C3 (Complement C3) in Sus scrofa

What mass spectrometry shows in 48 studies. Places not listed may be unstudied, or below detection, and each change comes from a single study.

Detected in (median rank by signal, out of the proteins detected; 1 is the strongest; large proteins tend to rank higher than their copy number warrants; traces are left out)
- blood plasma  #8 of 1000 (1 study)
- lung upper lobe  #20 of 2900 (1 study)
- cerebrospinal fluid  #11 of 740 (1 study)
- breast  #29 of 2200 (1 study)
- lung lower lobe  #37 of 3200 (1 study)
- blood serum  #14 of 320 (1 study)
- lung  #80 of 4600 (1 study)
- jejunum (Sus scrofa domesticus with Porcine epidemic diarrhea virus)  #60 of 1300 (1 study)
- adenohypophysis  #94 of 2600 (1 study)
- ileum  #120 of 3300 (1 study)
- right atrium  #150 of 5200 (1 study)
- glomerulus  #83 of 1400 (1 study)
- jejunum  #87 of 1300 (1 study)
- lung  #160 of 4200 (2 studies, 93 to 220)
- endometrium  #190 of 5100 (1 study)
- maxillary alveolar bone  #56 of 430 (1 study)
- mandibular alveolar bone  #57 of 400 (1 study)
- left atrium  #230 of 5200 (1 study)
- left ventricle  #220 of 5000 (1 study)
- right ventricle  #240 of 5000 (1 study)
- duodenum  #210 of 3500 (1 study)
- stomach pylorus  #220 of 3000 (1 study)
- feces (microbial community with Sus scrofa domesticus)  #52 of 160 (1 study)
- liver  #160 of 1500 (1 study)
- artery  #220 of 2100 (1 study)
- liver  #320 of 3700 (2 studies, 120 to 520)
- cecum  #320 of 3500 (1 study)
- kidney  #310 of 3300 (1 study)
- heart  #230 of 1700 (3 studies, 180 to 500)
- heart left ventricle  #290 of 2400 (2 studies, 200 to 380)
- stomach fundus  #340 of 2400 (1 study)
- distal colon  #420 of 3200 (1 study)
- ileal contents  #130 of 270 (1 study)
- skeletal muscle (thigh)  #360 of 1700 (1 study)
- skeletal muscle (upper arm)  #380 of 1600 (1 study)
- skeletal muscle  #420 of 1800 (4 studies, 190 to 650)
- proximal colon  #630 of 3500 (1 study)
- pancreas  #910 of 6500 (2 studies, 790 to 1000)
- jejunum  #700 of 3500 (1 study)
- granulosa cells  #760 of 3700 (2 studies, 86 to 1400)
- triceps brachii muscle  #390 of 950 (1 study)
- fermented sausage (Sus scrofa with Lactococcus lactis)  #570 of 1900 (1 study)
- longissimus dorsi muscle  #980 of 5100 (1 study)
- sperm  #710 of 1300 (1 study)
- biceps femoris muscle  #610 of 910 (1 study)
- caudate nucleus  #1900 of 5100 (1 study)
- pancreatic ductal organoids  #3100 of 8300 (1 study)
- cerebral cortex  #2400 of 4600 (1 study)
- anterior pituitary cells  #3600 of 6400 (1 study)

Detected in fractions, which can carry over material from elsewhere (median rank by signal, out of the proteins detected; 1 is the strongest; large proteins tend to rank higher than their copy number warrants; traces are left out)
- blood serum, depleted of abundant proteins  #4 of 390 (1 study)
- blood plasma, depleted of abundant proteins  #15 of 620 (2 studies, 12 to 18)
- breast, decellularized extracellular matrix  #65 of 1300 (1 study)
- milk, extracellular vesicles  #53 of 280 (1 study)
- small intestine, decellularized extracellular matrix  #48 of 220 (1 study)
- heart, extracellular matrix  #90 of 530 (1 study)
- seminal plasma, extracellular vesicles  #190 of 1700 (2 studies, 140 to 250)
- liver, microsomes  #200 of 1800 (1 study)
- wastewater, soluble fraction (Homo sapiens with Sus scrofa with Gallus gallus with Bos taurus with Rattus norvegicus with Mus musculus)  #120 of 620 (1 study)
- kidney, cytosol  #210 of 1600 (1 study)
- liver, microsomes  #270 of 1600 (1 study)
- liver, cytosol  #250 of 1300 (1 study)
- artery, decellularized extracellular matrix  #350 of 2400 (1 study)
- gastric parietal cells, tubulovesicles  #540 of 2400 (1 study)
- gastric parietal cells, stimulation-associated vesicles  #550 of 2400 (1 study)

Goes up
- 6 months vs 0 months old, large-body Lijiang pigs, in longissimus dorsi muscle of large-body Lijiang pigs: 5.2x (n=3)

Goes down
- GHR knockout vs wild type, in adenohypophysis of 6-month-old pigs: 2x (n=4)
- abdominal sepsis with early APRV vs sham laparotomy, in blood plasma of female Yorkshire pigs depleted of abundant proteins, 36 h into the experiment: 2.3x (n=4)
- postnatal day 1 vs adult, in liver microsomes of Göttingen minipigs: 1.6x (n=4)
- gestational day 108 vs adult, in liver microsomes of Göttingen minipigs: 1.6x (n=4)